## Salmonella enterica N-acetylneuraminate lyase (nanA)

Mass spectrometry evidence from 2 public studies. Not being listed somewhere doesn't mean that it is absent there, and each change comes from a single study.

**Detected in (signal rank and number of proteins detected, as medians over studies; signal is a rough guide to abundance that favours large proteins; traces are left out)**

- cultured cells	rank 450 of 1600 (2 studies, 180 to 730)

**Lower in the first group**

- Salmonella enterica serovar Typhimurium SL1344 cultures grown in LB 0.3 M NaCl for 4 h; 0.25 mM indole vs mock: 1.5-fold (n=4)
- Salmonella enterica serovar Typhimurium SL1344 cultures grown in LB 0.3 M NaCl for 4 h; 1 mM indole vs mock: 1.7-fold (n=4)
- Salmonella enterica serovar Typhimurium SL1344 cultures grown in LB 0.3 M NaCl for 4 h; 1 mM 1-methylindole vs mock: 1.3-fold (n=4)
- Salmonella enterica serovar Typhimurium SL1344 cultures grown in LB 0.3 M NaCl for 4 h; 0.25 mM 3-methylindole vs mock: 1.5-fold (n=4); this study has 5 more such comparisons